== RTCA – RNA 3'-terminal phosphate cyclase in Sus scrofa ==

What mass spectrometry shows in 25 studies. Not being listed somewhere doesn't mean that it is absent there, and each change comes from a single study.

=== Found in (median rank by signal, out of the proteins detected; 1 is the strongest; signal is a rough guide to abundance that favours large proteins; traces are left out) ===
skeletal muscle	rank 390 of 3000 (1 study)
oocytes	rank 480 of 1700 (1 study)
left ventricle	rank 1200 of 5000 (1 study)
lung	rank 1100 of 4200 (2 studies, 710 to 1500)
right ventricle	rank 1300 of 5000 (1 study)
cerebral cortex	rank 1200 of 4600 (1 study)
IPEC-J2 cells	rank 840 of 2000 (1 study)
left atrium	rank 1400 of 5200 (1 study)
small intestine submucosa	rank 730 of 1300 (1 study)
IPEC-J2 cells (Sus scrofa with Salmonella enterica)	rank 920 of 2100 (1 study)
right atrium	rank 1500 of 5200 (1 study)
pancreatic ductal organoids	rank 1900 of 8300 (1 study)
longissimus dorsi muscle	rank 1500 of 5100 (1 study)
kidney	rank 1300 of 3300 (1 study)
peripheral blood mononuclear cells	rank 1200 of 2800 (1 study)
heart left ventricle	rank 1400 of 3500 (1 study)
pituitary gland	rank 2100 of 6400 (1 study)
endometrium	rank 1900 of 5100 (1 study)
anterior pituitary cells	rank 2100 of 6400 (1 study)
pancreas	rank 2200 of 6500 (2 studies, 1400 to 3000)
vocal fold	rank 1100 of 1600 (1 study)
lung lower lobe	rank 1600 of 3200 (1 study)
lung upper lobe	rank 1600 of 2900 (1 study)
caudate nucleus	rank 2100 of 5100 (1 study)
heart	rank 1600 of 2400 (1 study)
granulosa cells	rank 2100 of 3700 (2 studies, 1300 to 2900)
lung	rank 2300 of 4600 (1 study)
stomach pylorus	rank 1900 of 3000 (1 study)
ileum	rank 2200 of 3300 (1 study)
distal colon	rank 2200 of 3200 (1 study)
liver	rank 3000 of 5600 (1 study)

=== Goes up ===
longissimus dorsi muscle of small-body Lijiang pigs; 6 months vs 0 months old, small-body Lijiang pigs: 3.1-fold (n=3)

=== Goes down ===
skeletal muscle (tibialis cranialis) of 3.5-month-old pigs; Duchenne muscular dystrophy model (DMD exon 52 deletion) vs wild type: 1.7-fold (n=3)